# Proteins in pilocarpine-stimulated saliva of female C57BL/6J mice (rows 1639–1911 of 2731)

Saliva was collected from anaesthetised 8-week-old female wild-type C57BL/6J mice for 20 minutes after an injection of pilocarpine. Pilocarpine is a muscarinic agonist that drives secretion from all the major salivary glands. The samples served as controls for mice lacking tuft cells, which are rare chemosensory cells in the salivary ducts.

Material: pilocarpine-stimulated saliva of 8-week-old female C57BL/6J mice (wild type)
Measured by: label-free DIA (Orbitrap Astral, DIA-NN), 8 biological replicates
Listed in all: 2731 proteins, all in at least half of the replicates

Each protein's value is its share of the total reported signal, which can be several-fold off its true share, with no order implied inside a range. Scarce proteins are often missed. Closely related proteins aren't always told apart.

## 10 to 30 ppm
Adgrg1 (Adhesion G-protein coupled receptor G1) [Q8K209]; Afdn (Afadin) [Q9QZQ1]; Agpat3 (1-acyl-sn-glycerol-3-phosphate acyltransferase gamma) [Q9D517]; Aldh7a1 (Alpha-aminoadipic semialdehyde dehydrogenase) [Q9DBF1]; Alox12e (Polyunsaturated fatty acid (12S)/(13S)-lipoxygenase, epidermal-type) [P55249]; Ankfy1 (Rabankyrin-5) [Q810B6]; Apod (Apolipoprotein D) [P51910]; Atl3 (Atlastin-3) [Q91YH5]; Atp5pf (ATP synthase peripheral stalk subunit F6, mitochondrial) [P97450]; Brox (BRO1 domain-containing protein BROX) [Q8K2Q7]; C8b (Complement component C8 beta chain) [Q8BH35]; Camk1d (Calcium/calmodulin-dependent protein kinase type 1D) [Q8BW96]; Cant1 (Soluble calcium-activated nucleotidase 1) [Q8VCF1].
Clec3b (Tetranectin) [P43025]; Coasy (Bifunctional coenzyme A synthase) [Q9DBL7]; Cops7a (COP9 signalosome complex subunit 7a) [Q9CZ04]; Cops8 (COP9 signalosome complex subunit 8) [Q8VBV7]; Csnk2b (Casein kinase II subunit beta) [P67871]; Dctn3 (Dynactin subunit 3) [Q9Z0Y1]; Ddx39a (ATP-dependent RNA helicase DDX39A) [Q8VDW0]; Defb14 (Beta-defensin 14) [Q7TNV9]; Dlat (Dihydrolipoyllysine-residue acetyltransferase component of pyruvate dehydrogenase complex, mitochondrial) [Q8BMF4]; Eci1 (Enoyl-CoA delta isomerase 1, mitochondrial) [P42125]; Eif2a (Eukaryotic translation initiation factor 2A) [Q8BJW6]; Eif4a2 (Eukaryotic initiation factor 4A-II) [P10630]; Eif4a3 (Eukaryotic initiation factor 4A-III) [Q91VC3].
Erlin1 (Erlin-1) [Q91X78]; F5 (Coagulation factor V) [O88783]; Fnta (Protein farnesyltransferase/geranylgeranyltransferase type-1 subunit alpha) [Q61239]; G3bp1 (Ras GTPase-activating protein-binding protein 1) [P97855]; Galnt7 (N-acetylgalactosaminyltransferase 7) [Q80VA0]; Gclm (Glutamate--cysteine ligase regulatory subunit) [O09172]; Gfpt1 (Glutamine--fructose-6-phosphate aminotransferase [isomerizing] 1) [P47856]; Golm1 (Golgi membrane protein 1) [Q91XA2]; Gstm4 (Glutathione S-transferase Mu 4) [Q8R5I6]; Hdac1 (Histone deacetylase 1) [O09106]; Hsph1 (Heat shock protein 105 kDa) [Q61699]; Htatip2 (Protein HTATIP2) [Q9Z2G9]; Huwe1 (E3 ubiquitin-protein ligase HUWE1) [Q7TMY8].
Igkv12-41 (Immunoglobulin kappa chain variable 12-41) [P01635]; Igkv6-17 (Immunoglobulin kappa chain variable 6-17) [P01633]; Ipo7 (Importin-7) [Q9EPL8]; Isyna1 (Inositol-3-phosphate synthase 1) [Q9JHU9]; Kctd4 (BTB/POZ domain-containing protein KCTD4) [Q9D7X1]; Kiaa0319l (Dyslexia-associated protein KIAA0319-like protein) [Q8K135]; Klc3 (Kinesin light chain 3) [Q91W40]; Krt19 (Keratin, type I cytoskeletal 19) [P19001]; Krt75 (Keratin, type II cytoskeletal 75) [Q8BGZ7]; Lrig1 (Leucine-rich repeats and immunoglobulin-like domains protein 1) [P70193]; Lrrc39 (Leucine-rich repeat-containing protein 39) [Q8BGI7]; Lyz1 (Lysozyme C-1) [P17897]; M6pr (Cation-dependent mannose-6-phosphate receptor) [P24668].
Magoh/Magohb (Protein mago nashi homolog) [P61327]; Map3k20 (Mitogen-activated protein kinase kinase kinase 20) [Q9ESL4]; Mars1 (Methionine--tRNA ligase, cytoplasmic) [Q68FL6]; Mri1 (Methylthioribose-1-phosphate isomerase) [Q9CQT1]; Myo18a (Unconventional myosin-XVIIIa) [Q9JMH9]; Naprt (Nicotinate phosphoribosyltransferase) [Q8CC86]; Nbeal2 (Neurobeachin-like protein 2) [Q6ZQA0]; Nckap1 (Nck-associated protein 1) [P28660]; Nebl (LIM zinc-binding domain-containing Nebulette) [Q9DC07]; Niban1 (Protein Niban 1) [Q3UW53]; Nono (Non-POU domain-containing octamer-binding protein) [Q99K48]; Npdc1 (Neural proliferation differentiation and control protein 1) [Q64322]; Paox (Peroxisomal N(1)-acetyl-spermine/spermidine oxidase) [Q8C0L6].
Papss2 (Bifunctional 3'-phosphoadenosine 5'-phosphosulfate synthase 2) [O88428]; Pcyox1 (Prenylcysteine oxidase 1) [Q9CQF9]; Plaa (Phospholipase A-2-activating protein) [P27612]; Plod1 (Procollagen-lysine,2-oxoglutarate 5-dioxygenase 1) [Q9R0E2]; Plscr3 (Phospholipid scramblase 3) [Q9JIZ9]; Plxdc2 (Plexin domain-containing protein 2) [Q9DC11]; Pmvk (Phosphomevalonate kinase) [Q9D1G2]; Ppm1a (Protein phosphatase 1A) [P49443]; Ppp1r7 (Protein phosphatase 1 regulatory subunit 7) [Q3UM45]; Ppp5c (Serine/threonine-protein phosphatase 5) [Q60676]; Prpsap1 (Phosphoribosyl pyrophosphate synthase-associated protein 1) [Q9D0M1]; Prss33 (Serine protease 33) [Q80WM7]; Psme3 (Proteasome activator complex subunit 3) [P61290].
Pygb (Glycogen phosphorylase, brain form) [Q8CI94]; Rab5b (Ras-related protein Rab-5B) [P61021]; Rap2c (Ras-related protein Rap-2c) [Q8BU31]; Rbbp9 (Serine hydrolase RBBP9) [O88851]; Rcc2 (Protein RCC2) [Q8BK67]; Rpl21 (Large ribosomal subunit protein eL21) [O09167]; Ruvbl2 (RuvB-like 2) [Q9WTM5]; Sarg (Specifically androgen-regulated gene protein) [Q8BI29]; Scgb1a1 (Uteroglobin) [Q06318]; Scpep1 (Retinoid-inducible serine carboxypeptidase) [Q920A5]; Sdk2 (Protein sidekick-2) [Q6V4S5]; Septin9 (Septin-9) [Q80UG5]; Sf3b3 (Splicing factor 3B subunit 3) [Q921M3].
Sgpl1 (Sphingosine-1-phosphate lyase 1) [Q8R0X7]; Sh3bp1 (SH3 domain-binding protein 1) [P55194]; Shmt1 (Serine hydroxymethyltransferase, cytosolic) [P50431]; Src (Proto-oncogene tyrosine-protein kinase Src) [P05480]; Sucla2 (Succinate--CoA ligase [ADP-forming] subunit beta, mitochondrial) [Q9Z2I9]; Tm9sf2 (Transmembrane 9 superfamily member 2) [P58021]; Tm9sf3 (Transmembrane 9 superfamily member 3) [Q9ET30]; Tmx3 (Protein disulfide-isomerase TMX3) [Q8BXZ1]; Ube2r2 (Ubiquitin-conjugating enzyme E2 R2) [Q6ZWZ2]; Uchl1 (Ubiquitin carboxyl-terminal hydrolase isozyme L1) [Q9R0P9]; Umod (Uromodulin) [Q91X17]; Uqcrq (Cytochrome b-c1 complex subunit 8) [Q9CQ69]; Vsig8 (V-set and immunoglobulin domain-containing protein 8) [Q6P3A4].
Zyx (Zyxin) [Q62523].

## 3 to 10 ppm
Abcf2 (ATP-binding cassette sub-family F member 2) [Q99LE6]; Abhd6 (Monoacylglycerol lipase ABHD6) [Q8R2Y0]; Ace (Angiotensin-converting enzyme) [P09470]; Acp5 (Tartrate-resistant acid phosphatase type 5) [Q05117]; Actl6a (Actin-like protein 6A) [Q9Z2N8]; Acyp1 (Acylphosphatase-1) [P56376]; Aga (N(4)-(beta-N-acetylglucosaminyl)-L-asparaginase) [Q64191]; Ago2 (Protein argonaute-2) [Q8CJG0]; Ahcyl2 (Putative adenosylhomocysteinase 3) [Q68FL4]; Aldh5a1 (Succinate-semialdehyde dehydrogenase, mitochondrial) [Q8BWF0]; Aldoc (Fructose-bisphosphate aldolase C) [P05063].
Ankrd22 (Ankyrin repeat domain-containing protein 22) [Q9D3J5]; Ap1s1 (AP-1 complex subunit sigma-1A) [P61967]; Ap2a2 (AP-2 complex subunit alpha-2) [P17427]; Ap3b1 (AP-3 complex subunit beta-1) [Q9Z1T1]; Apmap (Adipocyte plasma membrane-associated protein) [Q9D7N9]; Arhgef10l (Rho guanine nucleotide exchange factor 10-like protein) [A2AWP8]; Atg3 (Ubiquitin-like-conjugating enzyme ATG3) [Q9CPX6]; Atg7 (Ubiquitin-like modifier-activating enzyme ATG7) [Q9D906]; Atp6v1d (V-type proton ATPase subunit D) [P57746]; B4galnt1 (Beta-1,4 N-acetylgalactosaminyltransferase 1) [Q09200]; Bche (Cholinesterase) [Q03311].
Bphl (Serine hydrolase BPHL) [Q8R164]; Btd (Biotinidase) [Q8CIF4]; Bub3 (Mitotic checkpoint protein BUB3) [Q9WVA3]; Bzw2 (eIF5-mimic protein 1) [Q91VK1]; Cab39l (Calcium-binding protein 39-like) [Q9DB16]; Cadps2 (Calcium-dependent secretion activator 2) [Q8BYR5]; Chchd2 (Coiled-coil-helix-coiled-coil-helix domain-containing protein 2) [Q9D1L0]; Chmp3 (Charged multivesicular body protein 3) [Q9CQ10]; Chp1 (Calcineurin B homologous protein 1) [P61022]; Clstn1 (Calsyntenin-1) [Q9EPL2]; Cnn2 (Calponin-2) [Q08093].
Copg1 (Coatomer subunit gamma-1) [Q9QZE5]; Copg2 (Coatomer subunit gamma-2) [Q9QXK3]; Cpb2 (Carboxypeptidase B2) [Q9JHH6]; Cpm (Carboxypeptidase M) [Q80V42]; Cpox (Oxygen-dependent coproporphyrinogen-III oxidase, mitochondrial) [P36552]; Crk (Adapter molecule crk) [Q64010]; Crkl (Crk-like protein) [P47941]; Cryab (Alpha-crystallin B chain) [P23927]; Ctbs (Di-N-acetylchitobiase) [Q8R242]; Cul1 (Cullin-1) [Q9WTX6]; Cyp51a1 (Lanosterol 14-alpha demethylase) [Q8K0C4].
Dad1 (Dolichyl-diphosphooligosaccharide--protein glycosyltransferase subunit DAD1) [P61804]; Ddx1 (ATP-dependent RNA helicase DDX1) [Q91VR5]; Ddx19a (ATP-dependent RNA helicase DDX19A) [Q61655]; Dek (Protein DEK) [Q7TNV0]; Dera (Deoxyribose-phosphate aldolase) [Q91YP3]; Dhcr7 (7-dehydrocholesterol reductase) [O88455]; Dhrs9 (Dehydrogenase/reductase SDR family member 9) [Q58NB6]; Dpysl3 (Dihydropyrimidinase-related protein 3) [Q62188]; Ecpas (Proteasome adapter and scaffold protein ECM29) [Q6PDI5]; Eea1 (Early endosome antigen 1) [Q8BL66]; Eif2b4 (Translation initiation factor eIF2B subunit delta) [Q61749].
Eif3m (Eukaryotic translation initiation factor 3 subunit M) [Q99JX4]; Eno3 (Beta-enolase) [P21550]; Eps15 (Epidermal growth factor receptor substrate 15) [P42567]; F11r (Junctional adhesion molecule A) [O88792]; Fam3c (Protein FAM3C) [Q91VU0]; Farsa (Phenylalanine--tRNA ligase alpha subunit) [Q8C0C7]; Fuca1 (Tissue alpha-L-fucosidase) [Q99LJ1]; Gcnt1 (Beta-1,3-galactosyl-O-glycosyl-glycoprotein beta-1,6-N-acetylglucosaminyltransferase) [Q09324]; Gmppa (Mannose-1-phosphate guanylyltransferase regulatory subunit alpha) [Q922H4]; Gmps (GMP synthase [glutamine-hydrolyzing]) [Q3THK7]; Grk2 (Beta-adrenergic receptor kinase 1) [Q99MK8].
H2-K1 (H-2 class I histocompatibility antigen, K-B alpha chain) [P01901]; H2bc21/H2bc26/H2bu2 (Histone H2B type 2-E) [Q64524]; Hacd2 (Very-long-chain (3R)-3-hydroxyacyl-CoA dehydratase 2) [Q9D3B1]; Hal (Histidine ammonia-lyase) [P35492]; Hcls1 (Hematopoietic lineage cell-specific protein) [P49710]; Hibadh (3-hydroxyisobutyrate dehydrogenase, mitochondrial) [Q99L13]; Hsd17b10 (3-hydroxyacyl-CoA dehydrogenase type-2) [O08756]; Idh3a (Isocitrate dehydrogenase [NAD] subunit alpha, mitochondrial) [Q9D6R2]; Il16 (Pro-interleukin-16) [O54824]; Il18 (Interleukin-18) [P70380]; Il36rn (Interleukin-36 receptor antagonist protein) [Q9QYY1].
Itgb2l (Integrin beta-2-like protein) [Q3UV74]; Itih3 (Inter-alpha-trypsin inhibitor heavy chain H3) [Q61704]; Kctd5 (BTB/POZ domain-containing protein KCTD5) [Q8VC57]; Krt28 (Keratin, type I cytoskeletal 28) [A6BLY7]; Krt72 (Keratin, type II cytoskeletal 72) [Q6IME9]; Krt82 (Keratin, type II cuticular Hb2) [Q99M74]; Lama5 (Laminin subunit alpha-5) [Q61001]; Lox (Protein-lysine 6-oxidase) [P28301]; Lrba (Lipopolysaccharide-responsive and beige-like anchor protein) [Q9ESE1]; Lsr (Lipolysis-stimulated lipoprotein receptor) [Q99KG5]; Lzic (Protein LZIC) [Q8K3C3].
Man2c1 (Alpha-mannosidase 2C1) [Q91W89]; Mansc1 (MANSC domain-containing protein 1) [Q9CR33]; Map2k2 (Dual specificity mitogen-activated protein kinase kinase 2) [Q63932]; Map2k4 (Dual specificity mitogen-activated protein kinase kinase 4) [P47809]; Mcemp1 (Mast cell-expressed membrane protein 1) [Q9D8U6]; Mgst3 (Glutathione S-transferase 3, mitochondrial) [Q9CPU4]; Mindy1 (Ubiquitin carboxyl-terminal hydrolase MINDY-1) [Q76LS9]; Mob2 (MOB kinase activator 2) [Q8VI63]; Mob4 (MOB-like protein phocein) [Q6PEB6]; Mocs1 (Molybdenum cofactor biosynthesis protein 1) [Q5RKZ7]; Mpst (3-mercaptopyruvate sulfurtransferase) [Q99J99].
Myo1c (Unconventional myosin-Ic) [Q9WTI7]; Naa25 (N-alpha-acetyltransferase 25, NatB auxiliary subunit) [Q8BWZ3]; Ndufs2 (NADH dehydrogenase [ubiquinone] iron-sulfur protein 2, mitochondrial) [Q91WD5]; Ndufv2 (NADH dehydrogenase [ubiquinone] flavoprotein 2, mitochondrial) [Q9D6J6]; Nedd4 (E3 ubiquitin-protein ligase NEDD4) [P46935]; Nit1 (Deaminated glutathione amidase) [Q8VDK1]; Nln (Neurolysin, mitochondrial) [Q91YP2]; Nsun2 (RNA cytosine C(5)-methyltransferase NSUN2) [Q1HFZ0]; Nudt4 (Diphosphoinositol polyphosphate phosphohydrolase 2) [Q8R2U6]; Oga (Protein O-GlcNAcase) [Q9EQQ9]; Olfm4 (Olfactomedin-4) [Q3UZZ4].
Pacsin2 (Protein kinase C and casein kinase substrate in neurons protein 2) [Q9WVE8]; Pafah2 (Platelet-activating factor acetylhydrolase 2, cytoplasmic) [Q8VDG7]; Paics (Bifunctional phosphoribosylaminoimidazole carboxylase/phosphoribosylaminoimidazole succinocarboxamide synthetase) [Q9DCL9]; Pbdc1 (Protein PBDC1) [Q9D0B6]; Pdcl3 (Phosducin-like protein 3) [Q8BVF2]; Pde12 (2',5'-phosphodiesterase 12) [Q3TIU4]; Pef1 (Peflin) [Q8BFY6]; Picalm (Phosphatidylinositol-binding clathrin assembly protein) [Q7M6Y3]; Pinlyp (phospholipase A2 inhibitor and Ly6/PLAUR domain-containing protein) [Q9CQD7]; Pla2g4b (Cytosolic phospholipase A2 beta) [P0C871]; Pltp (Phospholipid transfer protein) [P55065].
Ppp1r12a (Protein phosphatase 1 regulatory subunit 12A) [Q9DBR7]; Ppt1 (Palmitoyl-protein thioesterase 1) [O88531]; Pter (N-acetyltaurine hydrolase) [Q60866]; Ptgr2 (Prostaglandin reductase 2) [Q8VDQ1]; Ptk7 (Inactive tyrosine-protein kinase 7) [Q8BKG3]; Rab35 (Ras-related protein Rab-35) [Q6PHN9]; Raly (RNA-binding protein Raly) [Q64012]; Rbm8a (RNA-binding protein 8A) [Q9CWZ3]; Rer1 (Protein RER1) [Q9CQU3]; Rock1 (Rho-associated protein kinase 1) [P70335]; Rragc (Ras-related GTP-binding protein C) [Q99K70].
Sarnp (SAP domain-containing ribonucleoprotein) [Q9D1J3]; Sdc1 (Syndecan-1) [P18828]; Sdc4 (Syndecan-4) [O35988]; Sema7a (Semaphorin-7A) [Q9QUR8]; Serpina10 (Protein Z-dependent protease inhibitor) [Q8R121]; Sf3b1 (Splicing factor 3B subunit 1) [Q99NB9]; Sftpd (Pulmonary surfactant-associated protein D) [P50404]; Sh3bgrl (Adapter Sh3bgrl) [Q9JJU8]; Sh3gl1 (Endophilin-A2) [Q62419]; Skap2 (Src kinase-associated phosphoprotein 2) [Q3UND0]; Slc15a1 (Solute carrier family 15 member 1) [Q9JIP7].
Slc30a7 (Zinc transporter 7) [Q9JKN1]; Slc6a14 (Sodium- and chloride-dependent neutral and basic amino acid transporter B(0+)) [Q9JMA9]; Slit2 (Slit homolog 2 protein) [Q9R1B9]; Smpd3 (Sphingomyelin phosphodiesterase 3) [Q9JJY3]; Snap23 (Synaptosomal-associated protein 23) [O09044]; Snf8 (Vacuolar-sorting protein SNF8) [Q9CZ28]; Snrpa (U1 small nuclear ribonucleoprotein A) [Q62189]; Sorl1 (Sortilin-related receptor) [O88307]; Spcs2 (Signal peptidase complex subunit 2) [Q9CYN2]; Spint2 (Kunitz-type protease inhibitor 2) [Q9WU03]; Sprr2g (Small proline-rich protein 2G) [O70558].
Sptlc2 (Serine palmitoyltransferase 2) [P97363]; Srpra (Signal recognition particle receptor subunit alpha) [Q9DBG7]; Stom (Stomatin) [P54116]; Stx12 (Syntaxin-12) [Q9ER00]; Stxbp2 (Syntaxin-binding protein 2) [Q64324]; Sugt1 (Protein SGT1 homolog) [Q9CX34]; Sult2b1 (Sulfotransferase 2B1) [O35400]; Tmed5 (Transmembrane emp24 domain-containing protein 5) [Q9CXE7]; Tmem33 (Transmembrane protein 33) [Q9CR67]; Top2b (DNA topoisomerase 2-beta) [Q64511]; Ttll12 (Tubulin--tyrosine ligase-like protein 12) [Q3UDE2].
Ubqln1 (Ubiquilin-1) [Q8R317]; Wdr77 (Methylosome protein WDR77) [Q99J09]; Zfand6 (AN1-type zinc finger protein 6) [Q9DCH6].